PC O-18:2_22:6

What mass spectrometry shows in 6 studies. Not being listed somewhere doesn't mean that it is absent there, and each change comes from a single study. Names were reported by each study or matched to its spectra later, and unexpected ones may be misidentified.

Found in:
• heart (Mus musculus) [2 studies]
• left ventricle (Homo sapiens) [1 study]
• PANC-1 cells (Homo sapiens) [1 study]
• ear skin (Mus musculus) [1 study]
• kidney (Mus musculus) [1 study]
• skeletal muscle (Mus musculus) [1 study]
• bone marrow-derived macrophages (Mus musculus) [1 study]

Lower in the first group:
• LPS plus IFNγ vs untreated [bone marrow-derived macrophages from mice]: 4-fold (n=4)